== Danio rerio lama5 – Laminin, alpha 5 [F1QKW3] ==

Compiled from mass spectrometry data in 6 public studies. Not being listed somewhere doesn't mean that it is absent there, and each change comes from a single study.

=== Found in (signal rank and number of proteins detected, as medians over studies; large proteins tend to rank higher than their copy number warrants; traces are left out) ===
  larva [rank 480 of 6000 (1 study)]
  embryo [rank 1600 of 4600 (2 studies, 810 to 2400)]
  ventricle [rank 1700 of 5000 (1 study)]
  atrium [rank 2100 of 5300 (1 study)]
  larval trunk [rank 2200 of 5700 (1 study)]

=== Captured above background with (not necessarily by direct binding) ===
  ventricles of adult zebrafish hearts; fully decellularized vs native whole ventricles: 4.3x (n=3)
  ventricles of adult zebrafish hearts; half-decellularized vs native whole ventricles: 2.9x (n=3)